## Monocarboxylate transporter 5 (SLC16A4), Homo sapiens [O15374]

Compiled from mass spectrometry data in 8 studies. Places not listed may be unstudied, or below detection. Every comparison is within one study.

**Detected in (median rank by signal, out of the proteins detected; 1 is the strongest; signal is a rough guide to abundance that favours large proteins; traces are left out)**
• kidney cortex: #3400 of 6200 (1 study)
• kidney: #2700 of 3900 (1 study)
• A549 cells: #4800 of 7300 (2 studies, 4100 to 5500)

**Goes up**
• replicative senescent vs proliferative, in total lysate of human IMR90 lung fibroblasts: 1.6x (n=4)
• DMAG-17 (3 days) vs untreated, in proliferative early-passage human IMR90 lung fibroblasts: 2.6x (n=3)
• IFN-γ (48 h) vs no IFN-γ, both with PTP4A1 siRNA, in human NCI-H1944 lung adenocarcinoma cells: 1.6x (n=3)

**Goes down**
• SARS-CoV-2 infection (24 h) vs uninfected, in human A549-ACE2 cells: 1.3x (n=2)
• squamous cell carcinoma vs adenocarcinoma, in early-stage non-small cell lung cancer tumours: 2.9x (n=32)
• large cell neuroendocrine carcinoma vs adenocarcinoma, in early-stage non-small cell lung cancer tumours: 2.3x (n=10)
• IFN-γ (24 h) vs no IFN-γ, both with negative control siRNA, in human NCI-H1944 lung adenocarcinoma cells: 1.3x (n=3)